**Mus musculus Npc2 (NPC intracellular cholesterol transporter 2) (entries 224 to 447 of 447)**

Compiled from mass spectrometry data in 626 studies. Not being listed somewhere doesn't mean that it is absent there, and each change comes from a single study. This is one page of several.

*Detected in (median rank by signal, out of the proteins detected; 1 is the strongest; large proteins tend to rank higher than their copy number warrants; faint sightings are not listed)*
* ventral tegmental area	no. 1700 of 3200 (1 study)
* bone marrow neutrophils	no. 1900 of 3800 (2 studies, 890 to 2800)
* brain	no. 2300 of 6000 (20 studies, middle half 1600 to 4100)
* distal colon	no. 2400 of 6000 (1 study)
* LLC cells	no. 2300 of 5500 (1 study)
* tibialis anterior muscle	no. 1700 of 3000 (1 study)
* peripheral nerve	no. 1700 of 2900 (1 study)
* glomeruli	no. 3100 of 9700 (1 study)
* thoracic aorta	no. 2800 of 7900 (1 study)
* left atrium	no. 2400 of 5500 (1 study)
* diaphragm	no. 2500 of 6100 (1 study)
* lung adenocarcinoma cells	no. 2400 of 5500 (1 study)
* heart	no. 2300 of 4800 (14 studies, middle half 1600 to 2900)
* gastruloids	no. 2400 of 5000 (1 study)
* somites	no. 2900 of 7500 (1 study)
* cerebral cortex	no. 2900 of 6700 (6 studies, 1800 to 4900)
* hypothalamus	no. 2800 of 6300 (3 studies, 2600 to 3600)
* posterior presomitic mesoderm	no. 3000 of 7400 (1 study)
* gastrocnemius muscle	no. 2500 of 4700 (2 studies, 2300 to 2600)
* muscle satellite cells	no. 1900 of 2700 (1 study)
* CLU177 cells	no. 2300 of 4100 (1 study)
* hippocampus	no. 2600 of 5000 (17 studies, middle half 1800 to 2800)
* brain endothelial cells	no. 3100 of 7200 (1 study)
* forepaw	no. 2200 of 3500 (1 study)
* full-grown oocytes	no. 2100 of 3200 (2 studies, 1400 to 2800)
* activated B cells	no. 3300 of 7800 (2 studies, 2000 to 4600)
* anterior presomitic mesoderm	no. 3300 of 7500 (1 study)
* prefrontal cortex	no. 3000 of 6200 (3 studies, 2800 to 4100)
* kidney glomerulus	no. 3600 of 8800 (1 study)
* MH22a cells	no. 3000 of 6300 (1 study)
* soleus muscle	no. 2600 of 4200 (3 studies, 890 to 3200)
* quadriceps muscle	no. 2700 of 4700 (2 studies, 2500 to 3000)
* ileum	no. 3100 of 6100 (1 study)
* hippocampal neurons	no. 3600 of 8000 (1 study)
* right ventricle	no. 2900 of 4900 (3 studies, 1900 to 3100)
* muscle stem cells	no. 3200 of 5900 (2 studies, 2400 to 3900)
* spleen B cells	no. 3200 of 5900 (2 studies, 2900 to 3400)
* MII oocytes	no. 3000 of 5200 (2 studies, 2400 to 3600)
* heart left ventricle	no. 2900 of 5000 (1 study)
* proximal colon	no. 3200 of 5900 (1 study)
* embryo head	no. 3600 of 7400 (1 study)
* colon (Mus musculus with Citrobacter rodentium)	no. 2900 of 4700 (1 study)
* striatum	no. 3600 of 7200 (4 studies, 2000 to 5100)
* B cells	no. 3600 of 6800 (2 studies, 2700 to 4400)
* forebrain excitatory neurons	no. 3000 of 4700 (1 study)
* forebrain	no. 3800 of 7600 (1 study)
* NSC-34 cells	no. 3600 of 6300 (1 study)
* neocortex	no. 3300 of 5100 (1 study)
* neural retina	no. 3500 of 5300 (1 study)
* ML-1 cells	no. 4100 of 7000 (1 study)
* thalamus	no. 5200 of 8800 (1 study)
* retina	no. 4900 of 7700 (1 study)
* mammary xenograft tumor (Homo sapiens with Mus musculus)	no. 5200 of 8300 (1 study)

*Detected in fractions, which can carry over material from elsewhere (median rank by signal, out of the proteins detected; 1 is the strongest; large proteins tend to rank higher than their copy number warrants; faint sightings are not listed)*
* 9091 pancreatic cancer cells, culture medium	no. 24 of 2700 (1 study)
* gonadal white adipocytes, culture medium	no. 45 of 6900 (1 study)
* 8661 pancreatic cancer cells, culture medium	no. 28 of 2600 (1 study)
* brain endothelial cells, culture medium	no. 84 of 2000 (1 study)
* bone marrow, membranes	no. 200 of 8500 (1 study)
* RAW264.7 cells, extracellular vesicles	no. 68 of 930 (1 study)
* dermal fibroblasts, culture medium	no. 96 of 1200 (2 studies, 52 to 140)
* small intestinal epithelial cells, cytosol	no. 220 of 4900 (1 study)
* 3T3-J2 fibroblasts, culture medium	no. 130 of 1100 (1 study)
* Melan-a cells, culture medium	no. 120 of 850 (1 study)
* C2C12 cells, cytoplasm	no. 360 of 6900 (1 study)
* Tm1 cells, culture medium	no. 140 of 940 (1 study)
* fibroblasts, culture medium	no. 210 of 1900 (2 studies, 35 to 390)
* reprogrammed hepatocytes, culture medium	no. 200 of 1700 (1 study)
* C2C12 myotubes, culture medium	no. 190 of 1200 (1 study)
* bone marrow-derived macrophages, phagosomes	no. 250 of 2100 (1 study)
* mast cell intracellular traps, secretome	no. 120 of 440 (1 study)
* hepatic stellate cells, cytosol	no. 340 of 3100 (1 study)
* small intestinal epithelial cells, membranes	no. 530 of 6400 (1 study)
* primary hepatocytes, culture medium	no. 370 of 2900 (1 study)
* brown adipocytes, mitochondria	no. 430 of 3200 (1 study)
* cortical cultures, culture medium	no. 380 of 2500 (1 study)
* bone marrow neutrophils, neutrophil extracellular traps	no. 530 of 4600 (1 study)
* frontal cortex, synaptosomes	no. 470 of 3000 (1 study)
* cortical cultures, culture medium (Mus musculus with Human alphaherpesvirus 1)	no. 440 of 2600 (1 study)
* T-cell blasts, exosomes	no. 490 of 3100 (1 study)
* astrocytes, culture medium	no. 520 of 3400 (1 study)
* iKras PDAC cells, OOPS organic phase	no. 480 of 2800 (1 study)
* pancreatic cancer cells, culture medium	no. 480 of 2800 (1 study)
* bone marrow-derived macrophages, culture medium	no. 310 of 1200 (1 study)
* kidney tubular epithelial cells, mitochondria	no. 360 of 1400 (1 study)
* bone marrow neutrophils, neutrophil extracellular traps (Mus musculus with SFTS virus)	no. 650 of 4200 (1 study)
* bone marrow, cytoplasm	no. 920 of 7300 (1 study)
* iKras PDAC cells, RNA-bound proteins (OOPS interface)	no. 570 of 2600 (1 study)
* brown adipose tissue, mitochondria	no. 790 of 4300 (1 study)
* cancer-associated fibroblasts, culture medium	no. 730 of 3400 (1 study)
* MH-S cells, extracellular vesicles	no. 860 of 4300 (1 study)
* liver, mitochondria	no. 640 of 2200 (1 study)
* embryonic fibroblasts, membranes	no. 850 of 3700 (1 study)
* T-cell blasts, T-cell immunological synaptosomes	no. 860 of 3300 (1 study)
* inferior colliculus, synaptosome-enriched P2 fraction	no. 1200 of 4700 (1 study)
* liver, cytoplasm	no. 1500 of 6600 (1 study)
* hepatic stellate cells, membranes	no. 1100 of 3900 (1 study)

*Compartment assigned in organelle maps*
* lysosome	E14TG2a cells

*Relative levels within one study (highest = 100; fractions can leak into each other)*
* right atrium 100, left atrium 84, left ventricle 66, right ventricle 32
* lung 100, thymus 5, spleen 4, kidney 1
* blastocyst 100, morula 49, 8-cell embryo 42, MII oocytes 40
* cultured microglia 100, BV-2 cells 32, microglia 31
* cerebellum 100, hippocampus 82, cerebral cortex 15
* kidney 100, liver 76, brain 30
* sciatic nerve 100, dorsal root ganglion 71, paw skin 53, dorsal spinal cord 33
* fractions of 4T1 cells: motile vesicles 100, blebbisomes 8, 2800 g pellet 6, large extracellular vesicles 2, down to small extracellular vesicles 2

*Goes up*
* LPS + IL-4 stimulation vs naive — primary B cells from mouse lymph nodes, activated in culture — 3.9× (n=3)
* activated vs naive — primary B cells from mouse lymph nodes — 3.5× (n=3)
* LPS and IL-4 (24 h) vs naive — CD19+ B cells sorted from lymph nodes of adult C57BL/6 mice — 2.9× (n=3)
* anti-CD40 (40 h) vs naive — B cells purified from lymph nodes of adult C57BL/6 mice — 2.2× (n=3)
* anti-CD40 + IL-4 (40 h) vs naive — B cells purified from lymph nodes of adult C57BL/6 mice — 4.7× (n=3)
* anti-IgM (40 h) vs naive — B cells purified from lymph nodes of adult C57BL/6 mice — 2.8× (n=3)
* anti-IgM + anti-CD40 (40 h) vs naive — B cells purified from lymph nodes of adult C57BL/6 mice — 2.6× (n=3); this study has 2 more such comparisons
* blastocyst vs full-grown oocyte — blastocysts from C57BL/6J female x PWK/PhJ male mice, cultured in vitro from 8-cell embryos vs full-grown oocytes of C57BL/6J female mice — 19× (n=2)
* adenine-induced chronic kidney disease vs control diet, both vehicle-treated — tibial bone marrow of adult male C57BL/6JCrl mice — 1.5× (n=5)
* Compound 27 Elovl1 inhibitor (5 days) vs vehicle — cytoplasmic fraction of bone marrow cells from INR leukemic mice co-cultured with bone marrow endothelial cells — 1.5× (n=3)
* M1 polarisation vs M0, wild-type macrophages — conditioned medium (secretome) of cultured wild-type mouse bone marrow-derived macrophages — 2× (n=4)
* PGN4.9 nanoadjuvant vs no nanoadjuvant, in IL-4-polarised macrophages — bone marrow-derived macrophages from C57BL/6 mice differentiated in culture with M-CSF — 3.3× (n=3)
* leukemia with heterozygous mutant IL7R vs control pro/pre-B cells — sorted CD45-intermediate B220-intermediate IgM-negative pro- and pre-B cell precursors from bone marrow of mice — 2.8× (n=3)
* insulin (10 nM, 6 h) vs untreated — conditioned serum-free medium of differentiated C2C12 myotubes — 1.9× (n=5)
* neonatal vs normal-hearing adult — cochleae of male BALB/c mice vs cochleae of adult male BALB/c mice — 2.8× (n=3)
* ZNG1 mutant vs wild type, both with Beng50 — cultured mouse cells with mutant ZNG1 vs cultured mouse cells with wild-type ZNG1 — 1.7× (n=4)
* treated vs untreated — distal colon of mice — 2× (n=8)
* CYLD-deficient vs wild-type, day 3 of reprogramming — mouse embryonic fibroblasts and early iPSC colonies during reprogramming with Yamanaka factors — 1.6× (n=3)
* CYLD-deficient vs wild-type, day 4 of reprogramming — mouse embryonic fibroblasts and early iPSC colonies during reprogramming with Yamanaka factors — 1.5× (n=3)
* LB100 vs control shRNA without drug, both after 3 h telomere uncapping at 37 °C — TRF2ts Trf2-/-;p53-/- mouse embryonic fibroblasts — 1.6× (n=3)
* Dmxl1 and Dmxl2 double knockout vs control sgRNA — conditioned Opti-MEM medium (secretome) of doxycycline-induced Cas9 mouse embryonic fibroblasts — 8.5× (n=5)
* 2i + LIF medium vs serum + LIF medium — 46C mouse embryonic stem cells — 1.6× (n=2)
* 4 weeks high-fat diet then 4 weeks chow vs 8 weeks regular chow — epididymal visceral white adipose tissue of mice — 3.4× (n=5)
* 50 nM rapamycin (40 h) vs DMSO in Elp3 knockout cells — mouse EPP2 pancreatic cancer cells with doxycycline-induced Cas9 — 1.9× (n=5)
* 72 h vs 0 h — mouse embryonic stem cell-derived gastruloids — 1.6× (n=3)
* 96 h vs 0 h — mouse embryonic stem cell-derived gastruloids — 1.8× (n=3)
* 120 h vs 0 h — mouse embryonic stem cell-derived gastruloids — 1.7× (n=3)
* heterozygous Chchd10 mutant knock-in vs wild type — heart tissue of mice — 1.4× (n=4)
* AAV wild-type Rbm20 vs PBS, in wild-type mice — hearts of mice — 1.5× (n=4)
* high-fat diet-induced obesity vs chow-fed control — inguinal white adipose tissue of adult male C57BL/6J mice — 2.3× (n=5)
* AEP knockout vs wild type — kidney lysosomal fractions of mice — 2.1× (n=3)
* K6W-Ub transgenic vs wild type, at postnatal day 1 — whole lenses of postnatal day 1 C57BL/6J mice — 1.4× (n=3)
* DEN-induced tumor vs nontumor tissue of DEN-treated mice — mitochondria isolated from liver of adult C3H/HeJ mice — 1.8× (n=9)
* Nedd4-2 conditional knockout vs control, both on vehicle food — lungs of adult mice with doxycycline-inducible Nedd4-2 deletion in lung epithelial cells and littermate controls — 2× (n=8)
* LPS plus insulin vs saline control — lung of adult male C57BL/6 mice — 1.6× (n=3)
* bleomycin-induced fibrosis at day 28 vs healthy day 0 — lung tissue of mice — 1.8× (n=4)
* bleomycin vs saline, in Vcan heterozygous mice — lung tissue of mice — 2.4× (n=3)
* IL-4 vs untreated — cultured primary mouse mast cells — 1.9× (n=4)
* IgE and IL-4 vs untreated — cultured primary mouse mast cells — 2× (n=4)
* IL-4 and IL-33 vs untreated — cultured primary mouse mast cells — 1.7× (n=4)
* IgE, IL-4 and IL-33 vs untreated — cultured primary mouse mast cells — 1.8× (n=4)
* day 21 vs day 7 of osteogenic differentiation — matrix vesicles isolated from extracellular matrix of MC3T3-E1 mouse osteoblast cultures — 2.5× (n=3)
* osmotic stress (sucrose 450 mosm/L, 24 h) vs control medium, both mock transfected — mouse embryonic fibroblast (MEF) cells — 1.5× (n=5)
* APP NL-G-F knock-in vs wild type, 12 months old — CD11b-positive microglia isolated from cerebrum of mice — 1.9× (n=3)
* 4F mini-oocytes (day 21) vs in vivo fully grown oocytes — oocyte-like cells (mini-oocytes) induced in culture from mouse embryonic stem cells vs fully grown oocytes collected from ovaries of mice — 2.7× (n=3)
* 8F mini-oocytes (day 21) vs in vivo fully grown oocytes — oocyte-like cells (mini-oocytes) induced in culture from mouse embryonic stem cells vs fully grown oocytes collected from ovaries of mice — 3.5× (n=3)
* Ap2m1 knockout (tamoxifen) vs wild type (ethanol) — cultured neural progenitor cells from embryonic mouse telencephalon (Ap2m1 lox/lox CAG-Cre-ER) at day in vitro 3 — quantified only in AP-2 KO (n=3)
* beta-cell Vps41 knockout vs floxed control — pancreatic islets of female mice — 1.6× (n=3)
* IFN-γ and LPS (24 h) vs untreated — mouse RAW264.7 macrophage cell line — 2.4× (n=3, technical repeats)
* Pkp2 conditional knockout vs control — right ventricle of mice — 2.9× (n=5)
* smooth muscle-specific LRP1 knockout vs wild type — superior mesenteric artery of 14-week-old mice — quantified only in LRP1 knockout (n=4)
* female vs male, in aged mice — tear fluid of C57BL/6 mice — 2.4× (n=9)
* human aromatase overexpression (AROM+) vs wild type — testis of 11-month-old male mice — 4.3× (n=3)
* proximal tubule megalin deletion vs Cre-negative control, before cardiac arrest and CPR — 24 h urine collections from adult LRP2(fl/fl);apoE-Cre mice — 3.7× (n=2)
* 2 weeks of hormone pellet vs before treatment — urine of mice — 8.2× (n=8)
* 4 weeks of hormone pellet vs before treatment — urine of mice — 11× (n=8)

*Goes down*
* trametinib plus nintedanib (3 days) vs untreated — secreted proteins in concentrated culture supernatant of mouse 9091 pancreatic cancer cells — 2.5× (n=3)
* trametinib plus nintedanib (7 days) vs untreated — secreted proteins in concentrated culture supernatant of mouse 9091 pancreatic cancer cells — 2× (n=3)
* MYCi361 vs untreated, both activated — primary B cells from mouse lymph nodes — 1.8× (n=3)
* LPS (48 h) vs unchallenged, wild type mice — bronchoalveolar lavage fluid of mice — 4.8×
* LPS (48 h) vs unchallenged, mannose receptor knockout mice — bronchoalveolar lavage fluid of mice — 5.2×
* cold (6 °C) for 7 days vs thermoneutrality (30 °C) — crude mitochondrial fraction from brown adipose tissue of adult mice — 1.6× (n=3)
* Emc3 knockout vs floxed control — brown adipose tissue of mice — 2.2× (n=3)
* CD3/CD28 stimulation for 48 h vs not stimulated, Foxk1 knockout — CD8+ T cells from wild-type mice — 1.9× (n=4)
* Citrobacter rodentium infection (14 days) vs uninfected, in epithelial Dhps-deleted mice — isolated colonic epithelial cells of mice — 1.8× (n=3)
* 48 h of epiblast-like cell induction vs untreated — mouse embryonic stem cells (E14TG2a) differentiated towards epiblast-like cells — 5.9× (n=4)
* 72 h of epiblast-like cell induction vs untreated — mouse embryonic stem cells (E14TG2a) differentiated towards epiblast-like cells — 10× (n=4)
* serum/LIF steady state vs 2iL ground state — mouse E14Tg2a embryonic stem cells — 3.2× (n=3)
* epiblast-like stem cells (72 h) vs 2iL ground state — mouse E14Tg2a embryonic stem cells — 3.2× (n=3)
* 2iL to serum/LIF for 1 day vs 2iL — mouse E14Tg2a embryonic stem cells — 2.3× (n=3)
* 2iL to serum/LIF for 3 days vs 2iL — mouse E14Tg2a embryonic stem cells — 3.8× (n=3)
* 2iL to serum/LIF for 7 days vs 2iL — mouse E14Tg2a embryonic stem cells — 3.6× (n=3)
* epiblast-like cells (48 h differentiation) vs naive embryonic stem cells, both wild type — epiblast-like cells differentiated for 48 h from mouse J1 embryonic stem cells vs naive mouse J1 embryonic stem cells cultured in 2i/LIF — 2.8× (n=3)
* differentiated enterocyte-like state (Wnt inhibition with IWP-2) vs crypt-like state (Wnt stimulation with CHIR99021) — mini-gut organoids grown from mouse Lgr5+ intestinal stem cells in Matrigel — 1.7× (n=3)
* differentiated (Wnt inhibition, IWP-2) vs crypt-like (Wnt stimulation, CHIR99021) — mini-gut organoids grown in Matrigel from mouse Lgr5+ intestinal stem cells — 1.7× (n=3)
* 4 weeks vs 1 week of age — kidney of C57BL/6J mice — 1.6× (n=10)
* late 1-cell embryo vs MII oocyte — mouse oocytes and preimplantation embryos — quantified only in MII oocyte (n=3)
* postnatal day 30 vs postnatal day 1, wild type — whole lenses of postnatal day 30 C57BL/6J mice vs whole lenses of postnatal day 1 C57BL/6J mice — 1.4× (n=3)
* HPRT1 DsiRNA lipid nanoparticles vs no lipid nanoparticles, LDLR knockout — liver of mice — 1.9× (n=3)
* high-fat diet vs normal chow diet — liver of adult male C57BL/6J mice — 1.6× (n=2)
* high-fat diet vs low-fat diet — liver of mice — 1.6× (n=5)
* pirfenidone vs vehicle in Nedd4-2 conditional knockout mice — lungs of adult mice with doxycycline-inducible Nedd4-2 deletion in lung epithelial cells and littermate controls — 2.1× (n=8)
* 32 °C vs 37 °C, both in 350 mOsm/l medium — quiescent primary lung fibroblasts from mice, grown to confluence in culture — 1.4× (n=2)
* Ndufs4 knockout vs non-targeting control — allograft tumors of mouse melanoma cells grown in C57BL/6 mice — 1.6× (n=4)
* monocytic MDSC vs TAM — purified monocytic myeloid-derived suppressor cells differentiated ex vivo from bone marrow of C57BL/6 mice vs ex vivo differentiated bone marrow-derived myeloid cells of C57BL/6 mice cultured in B16F0-MCSF conditioned medium — 2.1× (n=3)
* postnatal day 5 vs day 2 — oocytes isolated from mouse ovaries — 400× (n=6)
* BB94 vs DMSO — conditioned medium of cultured pancreatic cancer cells derived from KPCP mouse tumors — 1.6× (n=3)
* 24 h 2D culture of primary hepatocytes vs whole liver — primary hepatocytes isolated from liver of adult male C57BL/6NTac mice and 2D-cultured vs liver of adult male C57BL/6NTac mice — 2.3× (n=8)
* 14-week-old vs 4-week-old females — sciatic nerve of C57BL/6J mice — 1.5× (n=3)
* zygotene vs leptotene spermatocytes — sorted male germ cells from mouse testis — 1.5× (n=3)
* activated (CD11a-positive) vs control (CD11a-negative) CD4+ T cells, in P2rx7 knockout mice — flow-sorted splenic CD4+ T cells from Plasmodium chabaudi-infected mice at day 6 of infection — 1.6× (n=3)

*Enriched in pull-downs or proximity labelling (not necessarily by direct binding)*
* LysoTag lysosome IP vs mock IP, wild-type VPS35 — anti-HA pull-downs from immortalized mouse embryonic fibroblasts — 44× (n=6)
* LysoTag lysosome IP vs mock IP, VPS35 D620N — anti-HA pull-downs from immortalized mouse embryonic fibroblasts — 41× (n=6)
* LysoTag lysosome IP vs mock IP — anti-HA pull-downs from homozygous VPS35 D620N knock-in mouse embryonic fibroblasts — 19× (n=6)
* TMEM192-3xHA Lyso-IP vs TMEM192-2xFlag control IP — lysosomal immunoprecipitates from doxycycline-inducible Cas9 mouse embryonic fibroblasts expressing TMEM192 tags — 4.5× (n=4)
* HRP-coated E. coli phagosome labeling vs unlabeled E. coli control — phagosome lumen proximity-labeling pull-downs from immortalized mouse bone marrow-derived macrophages — quantified only in HRP E. coli (n=3)
* LysoTag (L+) lysosome IP vs control (L-) IP — lysosome immunoprecipitates from liver of adult mice — 77× (n=3)
* TMEM192-3xHA anti-HA LysoIP vs untagged background, cells without human APOE — anti-HA lysosome immunoprecipitates from mouse Neuro-2a neuroblastoma cells — 27× (n=3)
* TMEM192-3xHA anti-HA LysoIP vs untagged background, cells expressing human APOE3 — anti-HA lysosome immunoprecipitates from mouse Neuro-2a neuroblastoma cells — 24× (n=3)
* TMEM192-3xHA anti-HA LysoIP vs untagged background, cells expressing human APOE4 — anti-HA lysosome immunoprecipitates from mouse Neuro-2a neuroblastoma cells — 33× (n=3)

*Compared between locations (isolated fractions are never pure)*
* MoVes vs small EVs — extracellular vesicles from mouse 4T1 breast cancer cells — 72× higher (n=3)
* MoVes vs large EVs — extracellular vesicles from mouse 4T1 breast cancer cells — 43× higher (n=3)
* brain capillary fraction vs whole brain lysate — Mus musculus — 1.7× higher (n=4)
* GFP-positive interneurons vs GFP-negative cells, both sham — Mus musculus — 2.4× lower (n=6)
* distal vs proximal colon epithelium — Mus musculus — 2.6× higher (n=4)
* dorsal spinal cord vs dorsal root ganglia — Mus musculus — 2.1× lower (n=6)
* kidney vs brain — Mus musculus — 3.3× higher (n=2)
* liver vs brain — Mus musculus — 2.5× higher (n=2)
* lung vs kidney — Mus musculus — 61× higher (n=3)
* nucleus vs whole cell input — mouse neural stem cells — 1.9× lower (n=4)
* nucleus vs cytosol — mouse neural stem cells — 1.8× lower (n=4)
* sorted mast cells vs total peritoneal exudate cells — Mus musculus — 2.4× higher (n=6)
* pDC vs cDC2 — Mus musculus — 8.2× higher (n=4)
* right atrium vs right ventricle — heart tissue of mice — 3× higher (n=3)
* epithelial cell-enriched fraction vs whole jejunum tissue — Mus musculus — 1.8× higher (n=9)
* exosomes vs parental cell lysate — Mus musculus T-cell blasts — 4.3× higher (n=3)
* TIS vs parental cell lysate — Mus musculus T-cell blasts — 3.4× higher (n=3)
* exosomes vs parental cell lysate — Mus musculus T-cell blasts — 1.9× lower (n=3)
* CD8+ vs CD4+ T-cell blast lysate — Mus musculus T-cell blasts — 2.1× lower (n=3)